# Fjoh_3906, Hydrogenase (NiFe) small subunit HydA in Flavobacterium johnsoniae

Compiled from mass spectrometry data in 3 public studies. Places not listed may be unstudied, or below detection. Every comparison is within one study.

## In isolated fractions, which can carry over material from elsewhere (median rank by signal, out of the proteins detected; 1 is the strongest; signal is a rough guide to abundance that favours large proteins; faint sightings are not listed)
cultured cells, outer membrane	no. 310 of 1800 (1 study)
cultured cells, membranes	no. 420 of 1700 (2 studies, 320 to 520)
cultured cells, soluble fraction	no. 580 of 2400 (1 study)

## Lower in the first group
BamA depletion (aTC removed 6 h) vs BamA induced (with aTC) — membranes of Flavobacterium johnsoniae UW101 bamA depletion strain grown in CYE medium — 3.9× (n=3)